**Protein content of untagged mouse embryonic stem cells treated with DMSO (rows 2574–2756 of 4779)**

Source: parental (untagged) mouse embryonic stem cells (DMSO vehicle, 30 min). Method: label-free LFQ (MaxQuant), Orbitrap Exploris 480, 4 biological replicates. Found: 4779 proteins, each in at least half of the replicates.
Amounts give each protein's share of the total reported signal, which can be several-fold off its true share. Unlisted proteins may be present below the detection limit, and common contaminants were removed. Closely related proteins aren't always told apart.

2574. Tsen15 tRNA-splicing endonuclease subunit Sen15 [Q8R3W5]: 45 ppm, found in 3 of 4
2575. Rpf1 Ribosome production factor 1 [Q7TND5]: 45 ppm
2576. Cog4 Conserved oligomeric Golgi complex subunit 4 [Q8R1U1]: 45 ppm
2577. Znf281 Zinc finger protein 281 [Q99LI5]: 45 ppm
2578. Noc4l Nucleolar complex protein 4 homolog [Q8BHY2]: 45 ppm
2579. Pafah1b2 Platelet-activating factor acetylhydrolase IB subunit alpha2 [Q61206]: 45 ppm
2580. Riok1 Serine/threonine-protein kinase RIO1 [Q922Q2]: 45 ppm
2581. Fhl1 Four and a half LIM domains protein 1 [P97447]: 45 ppm
2582. RtcA RNA 3'-terminal phosphate cyclase [Q9D7H3]: 45 ppm
2583. Ncor1 Nuclear receptor corepressor 1 [Q60974]: 45 ppm
2584. Rai14 Ankycorbin [Q9EP71]: 45 ppm
2585. Abcd3 ATP-binding cassette sub-family D member 3 [P55096]: 45 ppm
2586. Spout1 28S rRNA (uridine-N(3))-methyltransferase [Q3UHX9]: 45 ppm
2587. Pold3 DNA polymerase delta subunit 3 [Q9EQ28]: 45 ppm
2588. Ptp4a2 Protein tyrosine phosphatase type IVA 2 [O70274]: 45 ppm
2589. Mphosph6 M-phase phosphoprotein 6 [Q9D1Q1]: 45 ppm
2590. Arid3b AT-rich interactive domain-containing protein 3B [Q9Z1N7]: 44 ppm, found in 3 of 4
2591. Vps26b Vacuolar protein sorting-associated protein 26B [Q8C0E2]: 44 ppm
2592. Chek1 Serine/threonine-protein kinase Chk1 [O35280]: 44 ppm
2593. Ppie Peptidyl-prolyl cis-trans isomerase E [Q9QZH3]: 44 ppm
2594. Bcl7b B-cell CLL/lymphoma 7 protein family member B [Q921K9]: 44 ppm
2595. Emc7 Endoplasmic reticulum membrane protein complex subunit 7 [Q9EP72]: 44 ppm, found in 3 of 4
2596. Appl1 DCC-interacting protein 13-alpha [Q8K3H0]: 44 ppm
2597. Rprd1a Regulation of nuclear pre-mRNA domain-containing protein 1A [Q8VDS4]: 44 ppm
2598. Hgs Hepatocyte growth factor-regulated tyrosine kinase substrate [Q99LI8]: 44 ppm
2599. Fdxr NADPH:adrenodoxin oxidoreductase, mitochondrial [Q61578]: 44 ppm
2600. Plekhf1 Pleckstrin homology domain-containing family F member 1 [Q3TB82]: 44 ppm, found in 2 of 4
2601. Ark2n Protein ARK2N [Q8BH50]: 44 ppm
2602. Papola Poly(A) polymerase alpha [Q61183]: 44 ppm
2603. Mtx1 Metaxin-1 [P47802]: 44 ppm
2604. Thg1l Probable tRNA(His) guanylyltransferase [Q9CY52]: 44 ppm, found in 3 of 4
2605. Psmf1 Proteasome inhibitor PI31 subunit [Q8BHL8]: 44 ppm
2606. Hibadh 3-hydroxyisobutyrate dehydrogenase, mitochondrial [Q99L13]: 44 ppm
2607. Lamb1 Laminin subunit beta-1 [P02469]: 44 ppm
2608. Sparc SPARC [P07214]: 44 ppm
2609. Cd2ap CD2-associated protein [Q9JLQ0]: 44 ppm
2610. Paox Peroxisomal N(1)-acetyl-spermine/spermidine oxidase [Q8C0L6]: 44 ppm
2611. Nelfb Negative elongation factor B [Q8C4Y3]: 44 ppm
2612. Htatsf1 17S U2 SnRNP complex component HTATSF1 [Q8BGC0]: 44 ppm
2613. Pex11b Peroxisomal membrane protein 11B [Q9Z210]: 44 ppm
2614. Kat6b Histone acetyltransferase KAT6B [Q8BRB7]: 44 ppm
2615. Rnpep Aminopeptidase B [Q8VCT3]: 44 ppm
2616. Dmd Dystrophin [P11531]: 44 ppm
2617. Gale UDP-glucose 4-epimerase [Q8R059]: 44 ppm
2618. Ddx52 Probable ATP-dependent RNA helicase DDX52 [Q8K301]: 44 ppm
2619. Cnot2 CCR4-NOT transcription complex subunit 2 [Q8C5L3]: 44 ppm
2620. Capn5 Calpain-5 [O08688]: 44 ppm
2621. Imp3 U3 small nucleolar ribonucleoprotein protein IMP3 [Q921Y2]: 44 ppm
2622. Usp19 Ubiquitin carboxyl-terminal hydrolase 19 [Q3UJD6]: 44 ppm
2623. Tmx1 Thioredoxin-related transmembrane protein 1 [Q8VBT0]: 43 ppm
2624. Gosr2 Golgi SNAP receptor complex member 2 [O35166]: 43 ppm
2625. Copg2 Coatomer subunit gamma-2 [Q9QXK3]: 43 ppm
2626. Tsfm Elongation factor Ts, mitochondrial [Q9CZR8]: 43 ppm
2627. Custos Protein CUSTOS [Q3UY34]: 43 ppm
2628. Dnajc6 Auxilin [Q80TZ3]: 43 ppm
2629. Snx18 Sorting nexin-18 [Q91ZR2]: 43 ppm
2630. Nop9 Nucleolar protein 9 [Q8BMC4]: 43 ppm
2631. Gapvd1 GTPase-activating protein and VPS9 domain-containing protein 1 [Q6PAR5]: 43 ppm
2632. Atp6v0a1 V-type proton ATPase 116 kDa subunit a 1 [Q9Z1G4]: 43 ppm
2633. Tiprl TIP41-like protein [Q8BH58]: 43 ppm
2634. Dhrs4 Dehydrogenase/reductase SDR family member 4 [Q99LB2]: 43 ppm
2635. Fnbp4 Formin-binding protein 4 [Q6ZQ03]: 43 ppm
2636. Ptpn1 Tyrosine-protein phosphatase non-receptor type 1 [P35821]: 43 ppm
2637. Cit Citron Rho-interacting kinase [P49025]: 43 ppm
2638. Med17 Mediator of RNA polymerase II transcription subunit 17 [Q8VCD5]: 43 ppm
2639. Cfap20 Cilia- and flagella-associated protein 20 [Q8BTU1]: 43 ppm
2640. Hsd17b11 Estradiol 17-beta-dehydrogenase 11 [Q9EQ06]: 43 ppm
2641. Klf5 Krueppel-like factor 5 [Q9Z0Z7]: 43 ppm
2642. Exoc4 Exocyst complex component 4 [O35382]: 43 ppm
2643. Mtcl1 Microtubule cross-linking factor 1 [Q3UHU5]: 43 ppm
2644. Utp23 rRNA-processing protein UTP23 homolog [Q9CX11]: 43 ppm
2645. Med4 Mediator of RNA polymerase II transcription subunit 4 [Q9CQA5]: 43 ppm
2646. Cfl2 Cofilin-2 [P45591]: 43 ppm
2647. Lancl1 Glutathione S-transferase LANCL1 [O89112]: 43 ppm
2648. Palm3 Paralemmin-3 [A2TJV2]: 43 ppm
2649. Metap2 Methionine aminopeptidase 2 [O08663]: 43 ppm
2650. Dcaf1 DDB1- and CUL4-associated factor 1 [Q80TR8]: 43 ppm
2651. Emc1 ER membrane protein complex subunit 1 [Q8C7X2]: 43 ppm
2652. Aim2 Interferon-inducible protein AIM2 [Q91VJ1]: 43 ppm
2653. Aak1 AP2-associated protein kinase 1 [Q3UHJ0]: 42 ppm
2654. Vps35l VPS35 endosomal protein-sorting factor-like [Q8BWQ6]: 42 ppm
2655. Rbm4 RNA-binding protein 4 [Q8C7Q4]: 42 ppm
2656. Unc45a Protein unc-45 homolog A [Q99KD5]: 42 ppm
2657. Anapc7 Anaphase-promoting complex subunit 7 [Q9WVM3]: 42 ppm
2658. Arhgef18 Rho guanine nucleotide exchange factor 18 [Q6P9R4]: 42 ppm
2659. Zfand1 AN1-type zinc finger protein 1 [Q8BFR6]: 42 ppm
2660. Strn4 Striatin-4 [P58404]: 42 ppm
2661. Dvl2 Segment polarity protein dishevelled homolog DVL-2 [Q60838]: 42 ppm
2662. Tlk1 Serine/threonine-protein kinase tousled-like 1 [Q8C0V0]: 42 ppm
2663. Ap3m1 AP-3 complex subunit mu-1 [Q9JKC8]: 42 ppm
2664. Dbt Lipoamide acyltransferase component of branched-chain alpha-keto acid dehydrogenase complex, mitochondrial [P53395]: 42 ppm
2665. Ddx50 ATP-dependent RNA helicase DDX50 [Q99MJ9]: 42 ppm
2666. Carhsp1 Calcium-regulated heat stable protein 1 [Q9CR86]: 42 ppm
2667. Vcpip1 Deubiquitinating protein VCPIP1 [Q8CDG3]: 42 ppm
2668. Cbl E3 ubiquitin-protein ligase CBL [P22682]: 42 ppm
2669. FAM120A Constitutive coactivator of PPAR-gamma-like protein 1 [Q6A0A9]: 42 ppm
2670. Plekha7 Pleckstrin homology domain-containing family A member 7 [Q3UIL6]: 42 ppm
2671. Dclk2 Serine/threonine-protein kinase DCLK2 [Q6PGN3]: 42 ppm
2672. Dhtkd1 2-oxoadipate dehydrogenase complex component E1 [A2ATU0]: 42 ppm
2673. Apc Adenomatous polyposis coli protein [Q61315]: 42 ppm
2674. Znf428 Zinc finger protein 428 [Q8C1M2]: 42 ppm
2675. Plod1 Procollagen-lysine,2-oxoglutarate 5-dioxygenase 1 [Q9R0E2]: 42 ppm
2676. Mpp1 55 kDa erythrocyte membrane protein [P70290]: 42 ppm
2677. Fam32a Protein FAM32A [Q9CR80]: 42 ppm, found in 3 of 4
2678. Mcts1 Malignant T-cell-amplified sequence 1 [Q9DB27]: 42 ppm
2679. Mavs Mitochondrial antiviral-signaling protein [Q8VCF0]: 42 ppm
2680. Cdc123 Translation initiation factor eIF2 assembly protein [Q8CII2]: 42 ppm
2681. Cpped1 Serine/threonine-protein phosphatase CPPED1 [Q8BFS6]: 42 ppm
2682. Znf512 Zinc finger protein 512 [Q69Z99]: 41 ppm
2683. Lzic Protein LZIC [Q8K3C3]: 41 ppm
2684. Ncapg2 Condensin-2 complex subunit G2 [Q6DFV1]: 41 ppm
2685. Ints4 Integrator complex subunit 4 [Q8CIM8]: 41 ppm
2686. Sh3bp1 SH3 domain-binding protein 1 [P55194]: 41 ppm
2687. Fam114a2 Protein FAM114A2 [Q8VE88]: 41 ppm, found in 3 of 4
2688. Hccs Holocytochrome c-type synthase [P53702]: 41 ppm
2689. Gins1 DNA replication complex GINS protein PSF1 [Q9CZ15]: 41 ppm
2690. Svil Supervillin [Q8K4L3]: 41 ppm, found in 3 of 4
2691. Ccnt1 Cyclin-T1 [Q9QWV9]: 41 ppm
2692. Gpt2 Alanine aminotransferase 2 [Q8BGT5]: 41 ppm
2693. Fah Fumarylacetoacetase [P35505]: 41 ppm
2694. Ints12 Integrator complex subunit 12 [Q9D168]: 41 ppm
2695. Hax1 HCLS1-associated protein X-1 [O35387]: 41 ppm, found in 3 of 4
2696. Trappc3 Trafficking protein particle complex subunit 3 [O55013]: 41 ppm
2697. Dpf2 Zinc finger protein ubi-d4 [Q61103]: 41 ppm
2698. Add3 Gamma-adducin [Q9QYB5]: 41 ppm
2699. Sacm1l Phosphatidylinositol-3-phosphatase SAC1 [Q9EP69]: 41 ppm
2700. Morf4l2 Mortality factor 4-like protein 2 [Q9R0Q4]: 41 ppm
2701. Coil Coilin [Q5SU73]: 41 ppm
2702. Anapc10 Anaphase-promoting complex subunit 10 [Q8K2H6]: 41 ppm
2703. Mmut Methylmalonyl-CoA mutase, mitochondrial [P16332]: 41 ppm
2704. Alg2 Alpha-1,3/1,6-mannosyltransferase ALG2 [Q9DBE8]: 41 ppm, found in 3 of 4
2705. Dhrs7b Dehydrogenase/reductase SDR family member 7B [Q99J47]: 41 ppm
2706. Tbc1d13 TBC1 domain family member 13 [Q8R3D1]: 41 ppm
2707. Dhrs1 Dehydrogenase/reductase SDR family member 1 [Q99L04]: 41 ppm
2708. Kdm5b Lysine-specific demethylase 5B [Q80Y84]: 41 ppm
2709. Ppp4r1 Serine/threonine-protein phosphatase 4 regulatory subunit 1 [Q8K2V1]: 41 ppm
2710. Nol7 U3 small nucleolar RNA-associated protein NOL7 [Q9D7Z3]: 41 ppm
2711. Ppp4c Serine/threonine-protein phosphatase 4 catalytic subunit [P97470]: 40 ppm
2712. Mink1 Misshapen-like kinase 1 [Q9JM52]: 40 ppm
2713. Pigs GPI-anchor transamidase component PIGS [Q6PD26]: 40 ppm
2714. Dcaf8 DDB1- and CUL4-associated factor 8 [Q8N7N5]: 40 ppm
2715. Vamp3 Vesicle-associated membrane protein 3 [P63024]: 40 ppm
2716. Tnpo2 Transportin-2 [Q99LG2]: 40 ppm
2717. Mrpl43 Large ribosomal subunit protein mL43 [Q99N89]: 40 ppm
2718. Ncdn Neurochondrin [Q9Z0E0]: 40 ppm
2719. Cep135 Centrosomal protein of 135 kDa [Q6P5D4]: 40 ppm
2720. Mtmr7 Phosphatidylinositol-3-phosphate phosphatase MTMR7 [Q9Z2C9]: 40 ppm
2721. Tet2 Methylcytosine dioxygenase TET2 [Q4JK59]: 40 ppm
2722. Thoc3 THO complex subunit 3 [Q8VE80]: 40 ppm
2723. Cc2d1b Coiled-coil and C2 domain-containing protein 1B [Q8BRN9]: 40 ppm
2724. Psmg2 Proteasome assembly chaperone 2 [Q9EST4]: 40 ppm
2725. Mrps6 Small ribosomal subunit protein bS6m [P58064]: 40 ppm
2726. Ndufb3 NADH dehydrogenase [ubiquinone] 1 beta subcomplex subunit 3 [Q9CQZ6]: 40 ppm
2727. Trub1 Pseudouridylate synthase TRUB1 [Q8C0D0]: 40 ppm
2728. Jmjd1c Probable JmjC domain-containing histone demethylation protein 2C [Q69ZK6]: 40 ppm
2729. Tcea3 Transcription elongation factor A protein 3 [P23881]: 40 ppm
2730. Gtf2a2 Transcription initiation factor IIA subunit 2 [Q80ZM7]: 40 ppm
2731. Zscan10 Zinc finger and SCAN domain-containing protein 10 [Q3URR7]: 40 ppm
2732. Eefsec Selenocysteine-specific elongation factor [Q9JHW4]: 40 ppm
2733. Lss Lanosterol synthase [Q8BLN5]: 40 ppm
2734. Pih1d1 PIH1 domain-containing protein 1 [Q9CQJ2]: 40 ppm
2735. Atr Serine/threonine-protein kinase ATR [Q9JKK8]: 40 ppm
2736. Aip AH receptor-interacting protein [O08915]: 40 ppm
2737. Wdr70 WD repeat-containing protein 70 [Q3TWF6]: 40 ppm
2738. Ecd Protein ecdysoneless homolog [Q9CS74]: 40 ppm
2739. Nrf1 Nuclear respiratory factor 1 [Q9WU00]: 40 ppm
2740. Mapk14 Mitogen-activated protein kinase 14 [P47811]: 40 ppm
2741. Slc1a5 Neutral amino acid transporter B(0) [P51912]: 40 ppm
2742. Helz Probable helicase with zinc finger domain [Q6DFV5]: 40 ppm
2743. Rbis Ribosomal biogenesis factor [Q0VG62]: 40 ppm, found in 3 of 4
2744. Pnpo Pyridoxine-5'-phosphate oxidase [Q91XF0]: 40 ppm
2745. Rnf7 RING-box protein 2 [Q9WTZ1]: 40 ppm
2746. Melk Maternal embryonic leucine zipper kinase [Q61846]: 40 ppm
2747. Asph Aspartyl/asparaginyl beta-hydroxylase [Q8BSY0]: 40 ppm
2748. Mdp1 Magnesium-dependent phosphatase 1 [Q9D967]: 40 ppm
2749. Rhot2 Mitochondrial Rho GTPase 2 [Q8JZN7]: 40 ppm
2750. Igsf3 Immunoglobulin superfamily member 3 [Q6ZQA6]: 39 ppm
2751. Plxnb2 Plexin-B2 [B2RXS4]: 39 ppm
2752. Phc1 Polyhomeotic-like protein 1 [Q64028]: 39 ppm
2753. Cdk17 Cyclin-dependent kinase 17 [Q8K0D0]: 39 ppm, found in 3 of 4
2754. Spryd4 SPRY domain-containing protein 4 [Q91WK1]: 39 ppm
2755. Nnt NAD(P) transhydrogenase, mitochondrial [Q61941]: 39 ppm
2756. Ctsz Cathepsin Z [Q9WUU7]: 39 ppm